**RPN1 – Dolichyl-diphosphooligosaccharide--protein glycosyltransferase subunit 1, Canis lupus**

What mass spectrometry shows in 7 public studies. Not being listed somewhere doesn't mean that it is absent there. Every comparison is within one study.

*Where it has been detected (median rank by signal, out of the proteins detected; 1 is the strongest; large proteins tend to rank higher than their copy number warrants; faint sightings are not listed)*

- SI-6 cells (Canis lupus familiaris with Influenza A virus): no. 86 of 1300 (1 study)
- MDCK cells (Canis lupus familiaris with Influenza A virus): no. 95 of 1300 (1 study)
- endothelial colony-forming cells: no. 520 of 7200 (1 study)
- mammary tumor: no. 330 of 2000 (1 study)
- MDCK cells: no. 280 of 690 (2 studies, 260 to 300)

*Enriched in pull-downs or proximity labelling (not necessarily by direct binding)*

- OSBP-TurboID vs wild-type cells without TurboID [streptavidin pull-downs from canine MDCK cells stably expressing OSBP-TurboID-HA vs streptavidin pull-downs from wild-type canine MDCK cells without TurboID]: 6.2x (n=3)
- claudin 15 pull-down vs GFP alone [anti-GFP pull-downs from MDCK-C7 cells expressing tagged human claudins or GFP]: 12x (n=4)